Title: Tb927.1.3300, Myotubularin-related protein, putative, Trypanosoma brucei

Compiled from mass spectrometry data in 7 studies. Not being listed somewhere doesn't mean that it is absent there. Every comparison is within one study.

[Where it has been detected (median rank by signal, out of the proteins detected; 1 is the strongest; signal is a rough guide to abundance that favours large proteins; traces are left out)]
- bloodstream-form parasites (Trypanosoma brucei brucei with Mus musculus) [no. 960 of 5300 (1 study)]
- bloodstream form [no. 1000 of 3900 (1 study)]
- cultured cells [no. 1500 of 3600 (5 studies, 790 to 2400)]